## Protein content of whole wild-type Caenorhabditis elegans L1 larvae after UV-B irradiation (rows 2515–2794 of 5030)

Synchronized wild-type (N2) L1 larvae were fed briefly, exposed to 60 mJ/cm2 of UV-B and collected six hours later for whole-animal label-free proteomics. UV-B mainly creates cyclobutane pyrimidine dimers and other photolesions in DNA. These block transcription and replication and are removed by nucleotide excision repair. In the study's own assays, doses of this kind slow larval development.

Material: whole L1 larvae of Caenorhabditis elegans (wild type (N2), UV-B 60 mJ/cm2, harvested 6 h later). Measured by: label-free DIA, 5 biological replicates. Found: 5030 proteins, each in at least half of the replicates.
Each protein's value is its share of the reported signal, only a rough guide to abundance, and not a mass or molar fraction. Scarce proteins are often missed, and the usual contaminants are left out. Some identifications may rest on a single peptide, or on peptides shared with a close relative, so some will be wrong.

- fmo-1 (Flavin-containing monooxygenase)  47 ppm
- CELE_R03H10.2 (Transmembrane protein)  47 ppm
- CELE_F59A7.2 (Late embryogenesis abundant protein D-29-like)  47 ppm
- aka-1 (A Kinase Anchor protein)  47 ppm
- C35D10.6 (NADP-dependent oxidoreductase domain-containing protein)  47 ppm
- sec-22 (Yeast SEC homolog)  47 ppm
- CELE_F33C8.4 (KIF-binding protein)  47 ppm
- eat-4 (Probable vesicular glutamate transporter eat-4)  47 ppm
- C18E9.5 (Conserved domain protein)  47 ppm
- glb-17 (GLoBin related)  47 ppm
- CELE_F16H6.10 (FTH domain-containing protein)  47 ppm
- C44E4.5 (NudC domain-containing protein 1)  47 ppm
- rimb-1 (RIM Binding protein)  47 ppm
- PRL-1 (Putative prenylated protein tyrosine phosphatase)  47 ppm
- vti-1 (VTI (Vesicle Transport through t-SNARE Interaction) homolog)  47 ppm
- B0238.1 (Carboxylic ester hydrolase)  46 ppm
- CELE_F59B1.8 (CHK kinase-like domain-containing protein)  46 ppm
- CELE_T15B12.1 (Calponin-homology (CH) domain-containing protein)  46 ppm
- CELE_F42A10.7 (MD-2-related lipid-recognition domain-containing protein)  46 ppm
- jac-1 (Juxtamembrane domain-associated catenin)  46 ppm
- hinf-1 (HIstone Nuclear Factor p (P) homolog)  46 ppm
- CELE_F54D7.2 (EthanolaminePhosphoTransferase 1 homolog)  46 ppm
- prp-38 (Yeast PRP (Splicing factor) related)  46 ppm
- mel-11 (MEL-11)  46 ppm
- sel-13 (Suppressor/Enhancer of Lin-12)  46 ppm
- fusm-2 (Mitochondrial elongation factor G2)  46 ppm
- CELE_F11A10.7 (RRM domain-containing protein)  46 ppm
- pmk-3 (Mitogen-activated protein kinase pmk-3)  46 ppm
- ech-8 (Enoyl-CoA Hydratase)  46 ppm
- dhs-30 (DeHydrogenases, Short chain)  46 ppm
- sago-1 (Piwi-like protein)  46 ppm
- natb-1 (N-terminal AceTyltransferase B (NatB) complex, catalytic subunit, homolog)  46 ppm
- CELE_T04G9.4 (L-aminoadipate-semialdehyde dehydrogenase-phosphopantetheinyl transferase)  46 ppm
- CELE_ZK742.3 (NADH:flavin oxidoreductase/NADH oxidase N-terminal domain-containing protein)  46 ppm
- B0281.3 (RING-type domain-containing protein)  46 ppm
- hex-2 (HEXosaminidase)  46 ppm
- plc-4 (Phosphoinositide phospholipase C)  46 ppm
- C27D6.12 (Secreted protein)  46 ppm
- emc-5 (EMC Endoplasmic Membrane protein Complex (Yeast EMC) homolog)  46 ppm
- set-16 (Histone-lysine N-methyltransferase)  46 ppm
- mtq-2 (MethylTransferase modifying glutamine (Q))  46 ppm
- CELE_ZK688.5 (Ubiquitin-like domain-containing protein)  46 ppm
- lact-3 (Beta-LACTamase domain containing)  46 ppm
- fbxc-52 (F-box C protein)  46 ppm
- CELE_F56C11.3 (Sulfhydryl oxidase)  46 ppm
- CELE_F02E9.1 (Vacuolar ATPase assembly protein VMA22)  45 ppm
- CELE_F33G12.2 (WD repeat domain-containing protein 83)  45 ppm
- C50D2.9 ([acyl-carrier-protein] S-malonyltransferase)  45 ppm
- zipt-11 (Zrt (ZRT), Irt-(IRT-) like Protein Transporter)  45 ppm
- ubr-5 (UBR E3 ubiquitin ligase homolog)  45 ppm
- CELE_Y69A2AR.1 (Brix domain-containing protein)  45 ppm
- haf-6 (HAlF transporter (PGP related))  45 ppm
- dhs-8 (DeHydrogenases, Short chain)  45 ppm
- C42D4.18 (Uncharacterized protein)  45 ppm
- ubh-2 (Ubiquitin carboxyl-terminal hydrolase)  45 ppm
- CELE_R10E4.1 (BTB domain-containing protein)  45 ppm
- CELE_F21D12.3 (Amino acid transporter transmembrane domain-containing protein)  45 ppm
- cht-4 (CHiTinase)  45 ppm
- sipa-1 (SIPA (Vertebrate Signal-Induced Proliferation-Associated) homolog)  45 ppm
- B0432.14 (Transposase)  45 ppm
- B0507.10 (Protein containing ALS2cr12 (ALS2CR12) signature)  45 ppm
- vps-20 (Related to yeast Vacuolar Protein Sorting factor)  45 ppm
- CELE_W07G4.3 (Protein kinase domain-containing protein)  45 ppm
- let-355 (RNA helicase)  45 ppm
- CELE_F09F7.5 (CRIB domain-containing protein)  45 ppm
- flp-12 (FMRF-Like Peptide)  45 ppm
- ttr-39 (TransThyretin-Related family domain)  45 ppm
- eif-2d (Eukaryotic Initiation Factor)  45 ppm
- CELE_F56C9.7 (DUF19 domain-containing protein)  45 ppm
- zhit-1 (Zinc finger, HIT-type)  45 ppm
- unc-36 (Voltage-dependent calcium channel unc-36)  45 ppm
- CELE_T04F8.7 (SH3 domain-containing protein)  45 ppm
- tre-3 (Trehalase)  45 ppm
- CELE_F32H5.1 (Peptidase C1A papain C-terminal domain-containing protein)  45 ppm
- C16H3.3 (INCENP_ARK-bind domain-containing protein)  45 ppm
- C27F2.4 (Methyltransferase BUD23)  45 ppm
- CELE_ZC434.7 (Cytochrome c oxidase assembly factor 6 homolog)  45 ppm
- tads-1 (Temporal Asymmetry between Division of Sister cells)  45 ppm
- Y92H12BL.1 (Threonylcarbamoyladenosine tRNA methylthiotransferase)  45 ppm
- CELE_Y69H2.3 (TIL domain-containing protein)  45 ppm
- tlk-1 (Serine/threonine-protein kinase tousled-like 1)  45 ppm
- hcp-1 (HoloCentric chromosome binding Protein)  45 ppm
- clec-5 (C-type LECtin)  44 ppm
- C25H3.14 (Acyl-coenzyme A thioesterase 13)  44 ppm
- uso-1 (USO1 (Yeast transport protein) homolog)  44 ppm
- CELE_F17C11.7 (Phosphatidylinositol glycan, class T)  44 ppm
- taf-10 (Transcription initiation factor TFIID subunit 10)  44 ppm
- CELE_M05D6.5 (HIG1 domain-containing protein)  44 ppm
- set-30 (SET (Trithorax/polycomb) domain containing)  44 ppm
- C25F9.4 (SNF2 N-terminal domain-containing protein)  44 ppm
- CELE_Y7A5A.1 (Delta(24)-sterol reductase)  44 ppm
- cutl-10 (CUTiclin-Like)  44 ppm
- CELE_K04A8.10 (Uncharacterized protein)  44 ppm
- CELE_F28C1.1 (Suppressor of white apricot N-terminal domain-containing protein)  44 ppm
- arp-11 (Actin-Related Proteins)  44 ppm
- nlp-9 (Neuropeptide-Like Protein)  44 ppm
- gpx-3 (Glutathione peroxidase 3)  44 ppm
- tag-281 (Uncharacterized protein)  44 ppm
- CELE_M01A10.1 (K Homology domain-containing protein)  44 ppm
- osm-7 (Uncharacterized protein)  44 ppm
- mec-17 (Alpha-tubulin N-acetyltransferase 1)  44 ppm
- nhr-45 (Nuclear Hormone Receptor family)  44 ppm
- oat-1 (Multispecific organic anion transporter)  44 ppm
- arid-1 (AT-rich interactive domain-containing protein arid-1)  44 ppm
- CELE_K11D12.7 (BPTI/Kunitz inhibitor domain-containing protein)  44 ppm
- aagr-1 (Acid Alpha Glucosidase Relate)  43 ppm
- CELE_Y17G7B.3 (hydroxyacylglutathione hydrolase)  43 ppm
- ipla-1 (Intracellular phospholipase A1)  43 ppm
- xpo-3 (EXPOrtin (Nuclear export receptor))  43 ppm
- CELE_D1007.8 (Nucleic acid-binding, OB-fold protein)  43 ppm
- tsr-1 (Transporter of SR proteins)  43 ppm
- C44H9.5 (Uncharacterized protein)  43 ppm
- sma-9 (Transcription factor sma-9)  43 ppm
- CELE_Y53F4B.23 (Neuropeptide-Like Protein)  43 ppm
- cpsf-1 (Probable cleavage and polyadenylation specificity factor subunit 1)  43 ppm
- C18E9.2 (Translocation protein SEC62)  43 ppm
- CELE_F35E12.10 (CUB-like domain-containing protein)  43 ppm
- rpoa-12 (DNA-directed RNA polymerase subunit)  43 ppm
- CELE_F33H2.2 (Protein FAM91A1)  43 ppm
- CELE_Y102A11A.2 (Chromatin-remodeling ATPase INO80)  43 ppm
- egrh-1 (Early growth response factor homolog 1)  43 ppm
- ncl-1 (B-box type zinc finger protein ncl-1)  43 ppm
- CELE_F54C9.9 (Protein KRI1 homolog)  43 ppm
- CELE_T04H1.5 (G patch domain-containing protein 11)  43 ppm
- CELE_F48E8.2 (E2F-associated phosphoprotein)  43 ppm
- CELE_Y82E9BR.16 (Major facilitator superfamily (MFS) profile domain-containing protein)  43 ppm
- frl-1 (FRL (Formin Related gene in Leukocytes) homolog)  43 ppm
- ppw-1 (Piwi-like protein)  43 ppm
- CELE_T27A3.6 (Molybdopterin synthase catalytic subunit)  43 ppm
- cec-7 (C.Elegans Chromodomain protein)  43 ppm
- pssy-1 (PhosphatidylSerine SYnthase)  43 ppm
- CELE_Y51A2D.13 (PLD phosphodiesterase domain-containing protein)  43 ppm
- magi-1 (MAGI (Membrane Associated Guanylate kinase Inverted) homolog)  43 ppm
- vps-22 (Vacuolar-sorting protein SNF8)  43 ppm
- chin-1 (CHImaeriN (Rac-GTPase-activating protein) homolog)  43 ppm
- cle-1 (CoLlagen with Endostatin domain)  43 ppm
- tag-65 (SR-related CTD associated factor 6)  42 ppm
- CELE_T28F3.8 (EGF-like domain-containing protein)  42 ppm
- CELE_T24H7.3 (GSKIP domain-containing protein)  42 ppm
- gly-10 (Putative polypeptide N-acetylgalactosaminyltransferase 10)  42 ppm
- ntl-2 (NOT-Like (Yeast CCR4/NOT complex component))  42 ppm
- CELE_Y92H12BL.4 (MTTase N-terminal domain-containing protein)  42 ppm
- spas-1 (Spastin homolog)  42 ppm
- elks-1 (Mammalian ELKS/CAST/ERC/Rab6 interacting protein homolog)  42 ppm
- CELE_Y61A9LA.10 (Bms1-type G domain-containing protein)  42 ppm
- spon-1 (SPONdin (Extracellular matrix glycoprotein) family)  42 ppm
- hpo-27 (Maestro heat-like repeat-containing protein family member 1 homolog)  42 ppm
- CELE_R02D3.3 (BSD domain-containing protein)  42 ppm
- CELE_F41E7.1 (Cation/H+ exchanger transmembrane domain-containing protein)  42 ppm
- CELE_ZK856.16 (Ovule protein)  42 ppm
- CELE_T02E9.5 (Secreted protein)  42 ppm
- CELE_W04D2.4 (C2H2-type domain-containing protein)  42 ppm
- ubc-14 (UBiquitin Conjugating enzyme)  42 ppm
- CELE_T28D6.7 (START domain-containing protein 10)  42 ppm
- sup-12 (SUPpressor)  42 ppm
- pcm-1 (Protein-L-isoaspartate O-methyltransferase)  42 ppm
- ubc-6 (UBiquitin Conjugating enzyme)  42 ppm
- asp-13 (ASpartyl Protease)  42 ppm
- ztf-9 (Zinc finger putative Transcription Factor family)  42 ppm
- aipr-1 (Aryl hydrocarbon receptor Interacting Protein (AIP) Related)  42 ppm
- CELE_F10D2.10 (Hydrolase_4 domain-containing protein)  42 ppm
- ccb-1 (Calcium Channel, Beta subunit)  41 ppm
- fard-1 (Fatty acyl-CoA reductase)  41 ppm
- CELE_F59A2.2 (Uncharacterized protein)  41 ppm
- wve-1 (WAVE (Actin cytoskeleton modulator) homolog)  41 ppm
- set-26 (Histone-lysine N-methyltransferase set-26)  41 ppm
- cec-10 (C.Elegans Chromodomain protein)  41 ppm
- ced-7 (ABC transporter ced-7)  41 ppm
- CELE_R05F9.9 (MSP domain-containing protein)  41 ppm
- CELE_Y39A1A.21 (ATP synthase subunit C lysine N-methyltransferase)  41 ppm
- ndx-9 (NAD-capped RNA hydrolase ndx-9)  41 ppm
- fkh-7 (ForKHead transcription factor family)  41 ppm
- CELE_F32A7.4 (Methyltransferase-like protein 17, mitochondrial)  41 ppm
- CELE_F11G11.5 (Membrane protein BRI3)  41 ppm
- ptr-24 (PaTched Related family)  41 ppm
- CELE_F45F2.9 (5'-deoxynucleotidase HDDC2)  41 ppm
- test-1 (Vertebrate proteoglycan TESTican homolog)  41 ppm
- unc-34 (WH1 domain-containing protein)  41 ppm
- CELE_F57B10.8 (Activator of basal transcription 1)  41 ppm
- seu-1 (Protein seu-1)  41 ppm
- acox-1.1 (Acyl-coenzyme A oxidase acox-1.1)  41 ppm
- cogc-1 (Conserved oligomeric Golgi complex subunit 1)  41 ppm
- CELE_Y38A10A.7 (N-alpha-acetyltransferase 40)  41 ppm
- CELE_K01C8.1 (L-serine deaminase)  41 ppm
- mrps-2 (Mitochondrial Ribosomal Protein, Small)  41 ppm
- sdn-1 (Probable syndecan)  41 ppm
- CELE_F54D8.6 (C2H2-type domain-containing protein)  41 ppm
- mdf-2 (MAD (Yeast Mitosis arrest DeFicient) related)  41 ppm
- CELE_ZC8.6 (Phosphatidylinositol 4-kinase type 2)  41 ppm
- elpc-1 (Elongator complex protein 1)  41 ppm
- rpom-1 (DNA-directed RNA polymerase)  41 ppm
- C37A5.3 (FIP (Fungus-Induced Protein) Related)  40 ppm
- CELE_F58F9.3 (Restriction endonuclease)  40 ppm
- C39D10.8 (DUF4440 domain-containing protein)  40 ppm
- nlp-47 (Neuropeptide-Like Protein)  40 ppm
- lin-66 (GATA-type domain-containing protein)  40 ppm
- CELE_F07F6.8 (Apolipoprotein L3-like)  40 ppm
- chpf-1 (Calcineurin-like EF-Hand Protein Family member)  40 ppm
- sgcb-1 (SarcoGlyCan Beta homolog)  40 ppm
- CELE_Y75B8A.25 (RanBD1 domain-containing protein)  40 ppm
- trpp-8 (Trafficking protein particle complex subunit 8)  40 ppm
- eat-17 (Rab GTPase-activating protein eat-17)  40 ppm
- gst-30 (Glutathione S-Transferase)  40 ppm
- acl-9 (ACyLtransferase-like)  40 ppm
- cdf-1 (Cation diffusion facilitator family protein 1)  40 ppm
- CELE_K11H12.3 (CUB_2 domain-containing protein)  40 ppm
- CELE_Y57E12AL.6 (Uncharacterized protein)  40 ppm
- pqn-20 (Prion-like-(Q/N-rich)-domain-bearing protein)  40 ppm
- CELE_T07H6.1 (Carboxylesterase type B domain-containing protein)  40 ppm
- C18A11.3 (DUF4309 domain-containing protein)  40 ppm
- CELE_Y105C5B.5 (DUF4440 domain-containing protein)  40 ppm
- CELE_T24C12.3 (Carbohydrate kinase PfkB domain-containing protein)  40 ppm
- spg-20 (SPG (Spastic paraplegia))  40 ppm
- nbet-1 (BET1 homolog)  40 ppm
- reps-1 (REPS (RalBP1-associated Eps domain-containing protein) homolog)  40 ppm
- ttc-37 (TeTratriCopeptide repeat domain protein related)  40 ppm
- CELE_K11D9.3 (Major facilitator superfamily (MFS) profile domain-containing protein)  40 ppm
- CELE_F32B6.3 (Pre-mRNA-splicing factor 18)  40 ppm
- hum-8 (Heavy chain, Unconventional Myosin)  40 ppm
- CELE_R02F2.7 (Myb-binding protein 1A-like protein)  40 ppm
- CELE_M106.7 (DNA-directed RNA polymerase III subunit RPC9)  40 ppm
- ent-1 (Equilibrative Nucleoside Transporter)  40 ppm
- exos-3 (EXOSome (Multiexonuclease complex) component)  40 ppm
- lars-2 (Leucyl Amino-acyl tRNA Synthetase)  40 ppm
- klp-12 (Kinesin-like protein klp-12)  40 ppm
- tat-5 (Probable phospholipid-transporting ATPase tat-5)  40 ppm
- tra-4 (Zinc finger protein tra-4)  40 ppm
- zfp-3 (Zinc Finger Protein)  40 ppm
- CELE_T20D3.6 (HIG1 domain-containing protein)  40 ppm
- ipla-6 (Intracelllar PhosphoLipase A family)  39 ppm
- CELE_Y92H12A.5 (tRNA (32-2'-O)-methyltransferase regulator THADA)  39 ppm
- CELE_F29C6.1 (TCTP domain-containing protein)  39 ppm
- sqt-3 (Cuticle collagen 1)  39 ppm
- ttc-7 (TeTratriCopeptide repeat domain protein related)  39 ppm
- CELE_Y24F12A.1 (Deoxyribonuclease TATDN2)  39 ppm
- CELE_F17B5.8 (Fuz_longin_1 domain-containing protein)  39 ppm
- CELE_T01C3.2 (Transcription and mRNA export factor ENY2)  39 ppm
- CELE_M01F1.4 (Transmembrane protein 245)  39 ppm
- CELE_W04C9.2 (MICOS complex subunit MIC13)  39 ppm
- C52B9.4 (GOST seven transmembrane domain-containing protein)  39 ppm
- xpb-1 (XPB (Xeroderma Pigmentosum complementation group B) related)  39 ppm
- prx-5 (PeRoXisome assembly factor)  39 ppm
- CELE_K11H12.8 (Secreted protein)  39 ppm
- CELE_F15A4.6 (ShKT domain-containing protein)  39 ppm
- wrb-1 (WRB (Human W(Tryptophan)-Rich Basic nuclear protein) homolog)  39 ppm
- rabn-5 (RABaptiN (Rab effector))  39 ppm
- CELE_F13B6.3 (PA14 domain-containing protein)  39 ppm
- CELE_T13C2.6 (EGF-like domain-containing protein)  39 ppm
- unc-61 (Septin)  39 ppm
- C01C10.2 (Uncharacterized protein)  39 ppm
- CELE_F57C2.5 (Strictosidine synthase conserved region domain-containing protein)  39 ppm
- CELE_Y54E2A.4 (Activating signal cointegrator 1 complex subunit 3)  39 ppm
- CELE_Y15E3A.4 (Major facilitator superfamily (MFS) profile domain-containing protein)  39 ppm
- vha-20 (Vacuolar H ATPase)  39 ppm
- strl-1 (Steroidogenic acute regulatory-like protein 1)  39 ppm
- dve-1 (Homeobox protein dve-1)  39 ppm
- C16E9.1 (VWFA domain-containing protein)  39 ppm
- C14B1.8 (FGFR1 oncogene partner 2 homolog)  39 ppm
- ubc-23 (UBiquitin Conjugating enzyme)  39 ppm
- C15B12.8 (sarcosine oxidasee (formaldehyde-forming))  39 ppm
- acs-1 (Fatty Acid CoA Synthetase family)  39 ppm
- spat-3 (E3 ubiquitin-protein ligase RING2 homolog spat-3)  39 ppm
- CELE_T28D6.5 (CUB domain-containing protein)  39 ppm
- CELE_Y48G10A.4 (INTegrator complex Subunit homolog)  39 ppm
- gst-40 (Glutathione S-Transferase)  39 ppm
- tag-196 (Cathepsin F)  39 ppm
- pll-1 (Phosphoinositide phospholipase C)  38 ppm
- ttr-43 (TransThyretin-Related family domain)  38 ppm
- CELE_F10E7.9 (Amino acid permease/ SLC12A domain-containing protein)  38 ppm
- CELE_F30A10.2 (Uncharacterized protein)  38 ppm
- CELE_K04A8.1 (Methyltransf_11 domain-containing protein)  38 ppm
- spp-8 (SaPosin-like Protein family)  38 ppm
- flp-34 (FMRF-Like Peptide)  38 ppm
- CELE_Y49E10.18 (Fungal lipase-type domain-containing protein)  38 ppm
- clec-86 (C-type LECtin)  38 ppm
- CELE_T16G1.4 (CHK kinase-like domain-containing protein)  38 ppm
- nsun-4 (5-cytosine rRNA methyltransferase nsun-4)  38 ppm
- unc-62 (Homeobox protein unc-62)  38 ppm
- CELE_F25H9.7 (Succinate dehydrogenase assembly factor 3)  38 ppm
- lin-10 (Protein lin-10)  38 ppm